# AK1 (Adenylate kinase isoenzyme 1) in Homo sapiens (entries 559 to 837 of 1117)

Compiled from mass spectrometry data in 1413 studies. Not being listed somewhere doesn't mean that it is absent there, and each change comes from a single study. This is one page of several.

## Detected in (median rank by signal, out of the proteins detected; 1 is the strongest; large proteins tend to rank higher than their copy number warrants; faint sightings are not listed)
• A431 cells | #1600 of 6200 (4 studies, 1400 to 2000)
• SUM159PT cells | #1500 of 5600 (5 studies, 770 to 2400)
• HFFF-TERT fibroblasts (Homo sapiens with Vaccinia virus) | #1700 of 6900 (2 studies, 1300 to 2100)
• LN-229 cells | #890 of 2000 (2 studies, 570 to 1200)
• cholangiocytes | #1700 of 7500 (1 study)
• JHOC-5 cells | #1700 of 6900 (2 studies)
• SK-N-SH cells (Homo sapiens with West Nile virus) | #1100 of 3200 (1 study)
• sweat | #610 of 920 (2 studies, 610 to 620)
• NLF cells | #1200 of 3600 (1 study)
• Huh7 cells (Homo sapiens with Severe acute respiratory syndrome coronavirus 2) | #1600 of 5900 (2 studies, 940 to 2200)
• HepAD38 cells | #1300 of 4400 (1 study)
• tumor pericytes | #1500 of 5600 (1 study)
• kidney organoids | #1300 of 3800 (2 studies, 930 to 1600)
• A1847 cells | #1400 of 4400 (1 study)
• KM12L4a cells | #1500 of 5600 (1 study)
• JSQ-3 cells | #1200 of 3300 (1 study)
• LPS141 cells | #1700 of 6600 (1 study)
• SKOV3-IP1 cells | #1600 of 6300 (1 study)
• iPSC-derived cardiomyocyte differentiation culture | #1400 of 4400 (1 study)
• SK-N-SH cells (Homo sapiens with Japanese encephalitis virus) | #1200 of 3200 (1 study)
• Panc 10.05 cells | #1500 of 5500 (1 study)
• hESC-derived organoids | #1800 of 7200 (1 study)
• 293T cells | #1500 of 5400 (2 studies, 1400 to 1600)
• SK-MEL-28 cells | #2200 of 11000 (1 study)
• HLE-B3 cells | #1400 of 4600 (1 study)
• bile duct | #1100 of 2800 (2 studies, 540 to 1600)
• gastric cancer cell lines | #1800 of 7500 (1 study)
• H9 embryonic stem cells | #1400 of 4600 (1 study)
• HPDE cells | #1100 of 2500 (1 study)
• duodenum | #720 of 1200 (1 study)
• iPSC-derived podocytes | #1200 of 3400 (1 study)
• NBL-S cells | #1300 of 3900 (1 study)
• tumor-associated macrophages | #1500 of 4700 (2 studies, 1300 to 1600)
• Mono-Mac-6 cells | #1600 of 6000 (1 study)
• A549 cells (Homo sapiens with Severe acute respiratory syndrome coronavirus 2) | #1400 of 4100 (4 studies, 1000 to 1900)
• 786-O cells | #860 of 1600 (1 study)
• 92-1 cells | #1200 of 2900 (1 study)
• SK-MEL-2 cells | #1700 of 6600 (1 study)
• iPSC-derived cardiac cells | #1800 of 6800 (1 study)
• metastatic pancreatic ductal adenocarcinoma tumor | #1800 of 7000 (1 study)
• NCI-H292 cells | #970 of 2000 (1 study)
• U251 cells | #1600 of 5400 (3 studies, 1600 to 1900)
• OE33 cells | #1500 of 4600 (2 studies, 660 to 2300)
• NCI-H2030 cells | #1600 of 5600 (2 studies, 1500 to 1800)
• astrocytes (Homo sapiens with Severe acute respiratory syndrome coronavirus 2) | #1600 of 5600 (1 study)
• neural stem cell spheroids | #1100 of 2600 (1 study)
• WM-266-4 cells | #1100 of 2500 (1 study)
• liver sinusoidal endothelial cells | #1800 of 6800 (1 study)
• THP-1 cells | #1600 of 5000 (16 studies, middle half 970 to 2200)
• SK-N-SH cells | #1300 of 3300 (1 study)
• OVCAR-8 cells | #1800 of 6300 (2 studies, 1400 to 2100)
• KM12 cells | #1700 of 5500 (2 studies, 680 to 2600)
• placental villi | #1300 of 3200 (1 study)
• hTERT RPE-1 cells | #1900 of 7100 (3 studies, 1300 to 2200)
• urothelial tumoroids | #1400 of 3800 (1 study)
• A549 cells (Homo sapiens with Influenza B virus) | #1700 of 5300 (1 study)
• Capan-2 cells | #1400 of 3700 (2 studies, 1000 to 1700)
• HFF-1 cells (Homo sapiens with Human betaherpesvirus 5) | #1600 of 5100 (1 study)
• placental villi (Homo sapiens with Zika virus) | #1300 of 3200 (1 study)
• A431/CCKBR cells | #1400 of 3500 (1 study)
• HD-MB03 cells | #1500 of 4300 (2 studies, 1300 to 1800)
• prostate cancer cells | #2100 of 8400 (2 studies, 1100 to 3200)
• dermal interstitial fluid | #840 of 1300 (1 study)
• fibroblasts | #1900 of 6800 (5 studies, 320 to 2800)
• U2OS cells | #1700 of 5400 (17 studies, middle half 850 to 2100)
• UM-UC-3 cells | #1700 of 5200 (1 study)
• cultured cancer cells | #2200 of 8300 (1 study)
• T-REx-293 cells | #2000 of 7100 (2 studies, 1600 to 2400)
• monocyte-derived macrophages | #1800 of 5800 (4 studies, 1600 to 2900)
• glioma stem cells | #2000 of 7000 (3 studies, 620 to 2600)
• cancer cell lines | #2000 of 6900 (2 studies, 1700 to 2300)
• IMR-32 cells | #1300 of 3200 (1 study)
• astrocytes (Homo sapiens with Human immunodeficiency virus 1 with Severe acute respiratory syndrome coronavirus 2) | #1800 of 5600 (1 study)
• SNU-423 cells | #2000 of 6600 (1 study)
• SNU-C5 cells (Homo sapiens with Escherichia coli) | #2300 of 9100 (1 study)
• glioblastoma stem cells | #1400 of 3400 (1 study)
• BT-20 cells | #1900 of 6000 (2 studies, 1800 to 1900)
• BxPC-3 cells | #1400 of 3300 (3 studies)
• LUHMES cells | #1700 of 4700 (2 studies, 1200 to 2100)
• ACHN cells | #1400 of 3400 (1 study)
• imBMEP-A cells | #1500 of 3500 (1 study)
• dermal microvascular endothelial cells | #2000 of 6700 (2 studies, 720 to 3300)
• hepatic stellate cells | #2000 of 6400 (1 study)
• HPAF-II cells | #1500 of 3800 (2 studies, 1300 to 1800)
• NALM-6 cells | #2200 of 8100 (1 study)
• osteosarcoma cells | #2100 of 7100 (1 study)
• H1688 cells | #1200 of 2200 (1 study)
• HT-1080 cells | #1800 of 5000 (5 studies, 660 to 2700)
• SNU-C5 cells | #2200 of 8000 (1 study)
• HSMM-C3 cells | #1600 of 4100 (1 study)
• trophectoderm stem cells | #1400 of 3000 (1 study)
• Huh7 cells (Homo sapiens with SARS coronavirus) | #2000 of 6500 (1 study)
• ChiPS4 cells | #1600 of 3900 (1 study)
• A549-hACE2 cells | #2100 of 6700 (1 study)
• MDA-MB-231-LM2 cells | #1900 of 5600 (1 study)
• NCM460 cells | #940 of 1300 (1 study)
• pancreatic cancer cells | #2000 of 6300 (3 studies, 520 to 2100)
• renal proximal tubular epithelial cells (Homo sapiens with BK polyomavirus) | #2300 of 7500 (1 study)
• LNCaP-abl cells | #1100 of 1900 (1 study)
• transplanted colon organoids | #1800 of 4700 (1 study)
• ACH-3P cells | #1300 of 2600 (1 study)
• renal proximal tubular epithelial cells | #2300 of 7500 (1 study)
• HPAC cells | #1700 of 4300 (2 studies, 1200 to 2200)
• A549-hACE2 cells (Homo sapiens with Severe acute respiratory syndrome coronavirus 2) | #2200 of 6700 (1 study)
• CaOV3 cells | #1900 of 5000 (1 study)
• cultured breast cell line | #2200 of 6900 (1 study)
• ileum | #1600 of 3500 (1 study)
• 2102Ep cells | #1500 of 3200 (1 study)
• 143B cells | #1800 of 4500 (1 study)
• NUGC-4 cells | #1300 of 2300 (1 study)
• CFPAC-1 cells | #1300 of 2300 (1 study)
• TIG-3 cells | #2200 of 6700 (1 study)
• tonsil | #1600 of 3600 (2 studies, 820 to 2400)
• trophoblast stem cells | #2000 of 5200 (2 studies, 1600 to 2300)
• induced pluripotent stem cells | #2300 of 7300 (17 studies, middle half 1800 to 2600)
• SK-HEP-1 cells | #1700 of 3600 (1 study)
• SUIT-2 cells | #1400 of 2500 (1 study)
• mobilized peripheral blood CD34+ cells | #2500 of 8300 (1 study)
• urine | #1300 of 2100 (2 studies, 1100 to 1500)
• NCI-H23 cells | #2100 of 5400 (2 studies, 1500 to 2700)
• C3A cells | #1700 of 3400 (1 study)
• RPTEC/TERT1 cells | #1600 of 3300 (2 studies, 1400 to 1900)
• iPSC-derived macrophages | #1900 of 4500 (4 studies, 790 to 2100)
• HFE145 cells | #1400 of 2400 (1 study)
• ascending colon | #1300 of 2300 (1 study)
• SW1990 cells | #2400 of 7000 (1 study)
• RH36 cells | #1900 of 4300 (1 study)
• PC-3 and PC-3M cells | #1500 of 2600 (1 study)
• AML cells | #2200 of 6200 (2 studies, 1100 to 3400)
• stem cell-derived cerebral organoids | #2100 of 5600 (1 study)
• iPSC-derived cardioids | #2000 of 4600 (1 study)
• MEG-01 cells | #2500 of 7300 (2 studies, 1500 to 3500)
• giant cell tumor of bone cells | #2400 of 7000 (1 study)
• Caco-2 cells (Homo sapiens with Severe acute respiratory syndrome coronavirus 2) | #2100 of 5100 (4 studies, 1400 to 2700)
• ERα-CALUX cells | #2000 of 4700 (1 study)
• epidermal keratinocytes | #1500 of 2600 (2 studies, 440 to 2500)
• A549 cells (Homo sapiens with Human adenovirus C serotype 5) | #2200 of 5600 (1 study)
• Burkitt lymphoma tumor | #2000 of 4900 (1 study)
• MEL202 R625G-DEG cells | #2600 of 7900 (1 study)
• hematopoietic stem cells | #1800 of 3500 (1 study)
• pancreatic duct-like organoids | #2100 of 5200 (2 studies, 1700 to 2600)
• Expi293F cells | #1700 of 3400 (1 study)
• epidermis | #1400 of 2200 (2 studies, 1000 to 1800)
• iPS cells | #2000 of 4300 (3 studies, 1200 to 2200)
• MCF7-TR cells | #1700 of 3100 (1 study)
• LN-18 cells | #1400 of 2300 (1 study)
• MOLM-13 cells | #2600 of 7600 (2 studies, 1800 to 3500)
• CHME3 cells | #1900 of 3800 (1 study)
• patient-derived tumoroids | #2500 of 6600 (1 study)
• hepatocyte-like cells | #1800 of 3300 (1 study)
• Hep3B2.1-7 cells | #2500 of 6600 (1 study)
• HFFF-TERT fibroblasts (Homo sapiens with Human betaherpesvirus 5) | #2600 of 7000 (2 studies, 2000 to 3200)
• OMM2.3 cells | #1800 of 3300 (1 study)
• fibroblasts (Homo sapiens with Murine respirovirus) | #2700 of 7300 (1 study)
• UPMM2 cells | #1700 of 3000 (1 study)
• mammary xenograft tumor (Homo sapiens with Mus musculus) | #2900 of 8100 (1 study)
• glioblastoma primary cells | #1800 of 3200 (1 study)
• hepatic progenitor cells | #1900 of 3400 (1 study)
• cervical squamous cell carcinoma cells | #2600 of 6300 (1 study)
• SET-2 cells | #2600 of 5900 (1 study)
• prostate cancer organoids | #2800 of 7100 (1 study)
• MV4-11 cells | #2900 of 7400 (3 studies, 2100 to 5300)
• UMRC-2 cells | #1600 of 2400 (1 study)
• esophageal epithelium | #1700 of 2500 (1 study)
• 1BR3-hTERT cells | #2900 of 7400 (1 study)
• Patu-T cells | #1800 of 2800 (1 study)
• HCCLM3 cells | #2600 of 5800 (1 study)
• Calu-3 cells (Homo sapiens with Severe acute respiratory syndrome coronavirus 2) | #3000 of 7400 (4 studies, 2200 to 3300)
• UPMM3 cells | #2000 of 3200 (1 study)
• trophectoderm-like cells | #3200 of 8600 (1 study)
• ovarian clear cell carcinoma cells | #2700 of 6100 (1 study)
• MCF7 and T47D cells | #3000 of 7400 (1 study)
• urothelial cells | #3000 of 7500 (1 study)
• iPSC-derived midbrain progenitor cells | #2900 of 6700 (1 study)
• PEO1 cells | #2800 of 6300 (1 study)
• MM.1S cells | #2600 of 5600 (8 studies, middle half 2300 to 3000)
• Caco-2 cells | #2500 of 4900 (6 studies, 1000 to 2900)
• urothelial cells (Homo sapiens with BK polyomavirus) | #3100 of 7500 (1 study)
• Huh7 cells (Homo sapiens with MERS coronavirus) | #2900 of 6900 (1 study)
• D283 Med cells | #3500 of 9600 (1 study)
• amniotic fluid cells | #1800 of 2700 (1 study)
• pluripotent stem cells | #2700 of 5600 (1 study)
• peripheral blood leukemia cells | #2700 of 5600 (3 studies, 2600 to 3500)
• H226 cells | #2000 of 3100 (1 study)
• RPMI 8226 cells | #2500 of 4900 (1 study)
• OV231 cells | #3000 of 7200 (1 study)
• KYSE-270 cells | #3300 of 8300 (1 study)
• NCI-H1568 cells | #3100 of 7200 (1 study)
• proximal tubular epithelial cells | #3000 of 6400 (1 study)
• Calu-3 cells | #3300 of 7400 (2 studies, 2900 to 3700)
• UT-7 cells | #2900 of 5900 (1 study)
• fibroblasts (Homo sapiens with Human betaherpesvirus 5) | #3200 of 6900 (1 study)
• A673 cells | #3100 of 5900 (2 studies, 2700 to 3500)
• HEL92.1.7 cells | #3100 of 5800 (1 study)
• K029A cells | #3300 of 6600 (1 study)
• embryonic stem cells | #3400 of 7200 (5 studies, 3000 to 4100)
• NT2-D1 cells | #2800 of 4800 (1 study)
• CD34+ hematopoietic stem/progenitor cells | #3400 of 7000 (1 study)
• intracellular in epithelial cells (Pseudomonas aeruginosa with Homo sapiens) | #2700 of 4200 (1 study)
• naive pluripotent stem cells | #2700 of 4300 (1 study)
• OCI-AML2 cells | #3000 of 5200 (2 studies, 2600 to 3500)
• embryoid bodies | #3600 of 7200 (1 study)
• THP-1 macrophages (Homo sapiens with Vaccinia virus) | #3600 of 7200 (1 study)
• CuFi-5 cells | #2500 of 3700 (1 study)
• NCI-H929 cells | #3900 of 8500 (1 study)
• leukemic stem/progenitor cells | #4000 of 7800 (1 study)
• ML-2 cells | #3400 of 5800 (1 study)
• induced hepatocytes | #3500 of 5900 (1 study)
• peripheral blood AML blasts | #3400 of 5500 (1 study)
• HaCaT cells (Homo sapiens with Human alphaherpesvirus 1) | #3800 of 5800 (1 study)
• N/TERT-1 keratinocytes | #4400 of 6900 (1 study)
• SU.86.86 cells | #5200 of 7900 (1 study)

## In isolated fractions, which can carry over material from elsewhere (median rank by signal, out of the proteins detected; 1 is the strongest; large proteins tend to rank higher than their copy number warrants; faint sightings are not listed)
• iPSC-derived motor neurons, synaptosomes | #140 of 3300 (1 study)
• LS1034 cells, culture medium | #200 of 5700 (1 study)
• retina, lysis buffer extract | #200 of 4400 (1 study)
• red blood cells, membrane vesicles | #62 of 410 (1 study)
• hippocampus, lysis buffer extract | #220 of 4300 (1 study)
• engineered vascular tissue, ECM-enriched extract (guanidine) | #300 of 7800 (1 study)
• engineered vascular tissue, soluble extract | #330 of 8100 (1 study)
• blood, depleted of abundant proteins | #100 of 710 (1 study)
• retina, RIPA buffer extract | #270 of 4600 (1 study)
• brain, total lysate | #140 of 1100 (1 study)
• foreskin fibroblasts, cytoplasm | #330 of 5900 (1 study)
• fetal cortex cerebroids, soluble ECM fraction | #250 of 2800 (1 study)
• cerebrospinal fluid, extracellular vesicles | #110 of 470 (1 study)
• skeletal muscle, mitochondria-enriched fraction | #170 of 1100 (1 study)
• iPSC-derived astrocytes, culture medium | #290 of 3100 (1 study)
• frontal cortex, sarkosyl-insoluble fraction | #200 of 1400 (2 studies)
• lung, soluble fraction | #250 of 2300 (1 study)
• spinal cord, synaptoneurosomes | #390 of 5500 (1 study)
• hippocampus, RIPA buffer extract | #340 of 4200 (1 study)
• myotubes, culture medium | #280 of 2500 (1 study)
• angular gyrus, Sarkosyl-soluble fraction | #350 of 4000 (1 study)
• fetal cortex cerebroids, cellular CHAPS-soluble fraction | #290 of 2700 (1 study)
• iPSC-derived astrocytes, extracellular vesicles | #340 of 3600 (1 study)
• RKO cells, culture medium | #270 of 2200 (1 study)
• frontal cortex, aggregate-depleted supernatant | #240 of 1500 (1 study)
• prefrontal cortex, small extracellular vesicles | #130 of 440 (1 study)
• IMR-90 cells, soluble fraction | #530 of 7100 (1 study)
• bronchial epithelial cells, mucus | #410 of 4000 (1 study)
• kidney machine perfusate, depleted of abundant proteins | #160 of 600 (1 study)
• HepaRG cells, culture medium | #180 of 640 (1 study)
• brain, sarkosyl-insoluble fraction | #350 of 2500 (1 study)
• iPSC-derived cortical neurons, insoluble fraction | #400 of 3200 (1 study)
• frontal cortex, high-speed pellet | #240 of 1100 (1 study)
• hippocampus, extracellular vesicles | #210 of 870 (1 study)
• HEK293F cells, cytosol | #390 of 2900 (1 study)
• aorta, whole extract | #260 of 1200 (1 study)
• nasal epithelial cells, mucus | #470 of 4000 (1 study)
• MDA-MB-231 cells, cytosol | #500 of 4200 (1 study)
• substantia nigra, neuromelanin granules | #330 of 1800 (1 study)
• vascular smooth muscle cells, extracellular vesicles | #490 of 3900 (1 study)
• HCC4018 cells, culture medium | #310 of 1500 (1 study)
• cancer-associated myofibroblasts, culture medium | #260 of 1000 (1 study)
• brain microvascular endothelial cells, extracellular vesicles | #380 of 2200 (2 studies, 240 to 530)
• glioblastoma cells, culture medium | #400 of 2300 (2 studies, 210 to 590)
• cerebral cortex, insoluble fraction | #290 of 1200 (1 study)
• iPSC-derived astrocytes, extracellular vesicles (Homo sapiens with JC polyomavirus) | #500 of 3600 (1 study)
• virions (Human betaherpesvirus 5 with Homo sapiens) | #440 of 2800 (1 study)
• brain, extracellular vesicles | #420 of 2400 (2 studies, 230 to 610)
• MIA PaCa-2 cells, soluble fraction | #380 of 2000 (1 study)
• hemodialysis filter membrane eluate, eluate | #300 of 1000 (1 study)
• aorta, heparin cation exchange peak | #420 of 1900 (1 study)
• stomach, ultrafiltrate below 10 kDa | #410 of 1700 (1 study)
• cerebral cortex, synaptoneurosomes | #730 of 5400 (1 study)
• A549 cells, late endosomes (Homo sapiens with Influenza A virus) | #860 of 7200 (1 study)
• blood plasma, depleted of abundant proteins | #520 of 2600 (2 studies, 320 to 710)
• white matter, extracellular vesicles | #620 of 3500 (1 study)
• MDA-MB-231 cells, sheddome supernatant | #480 of 2100 (1 study)
• angular gyrus, sarkosyl-insoluble fraction | #940 of 7500 (1 study)
• appendix, lysosome-enriched fraction | #520 of 2100 (1 study)
• urine, extracellular vesicles | #430 of 1500 (1 study)
• HEK293F cells, cytoplasm | #880 of 5700 (1 study)
• SW480 cells, culture medium | #830 of 5100 (1 study)
• pancreatic stellate cells, culture medium | #560 of 2100 (1 study)
• MIA PaCa-2 cells, culture medium | #620 of 2500 (1 study)
• HUVEC, culture medium | #710 of 3100 (1 study)
• platelets, secretome | #560 of 1900 (1 study)
• pancreatic ductal adenocarcinoma cells, secretome | #730 of 3100 (1 study)